## Kinase family with ARM repeat domain-containing protein (CTEXP), Arabidopsis thaliana

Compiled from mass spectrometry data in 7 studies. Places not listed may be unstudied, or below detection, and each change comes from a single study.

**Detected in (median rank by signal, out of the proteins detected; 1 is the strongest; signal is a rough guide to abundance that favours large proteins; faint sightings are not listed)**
* mature pollen: rank 2100 of 3700 (1 study)
* leaf: rank 2100 of 3700 (1 study)
* seed: rank 3000 of 7800 (1 study)
* shoot: rank 2200 of 3700 (1 study)
* seedling: rank 3100 of 6300 (2 studies, 3100 to 3200)
* whole plant: rank 6000 of 10000 (1 study)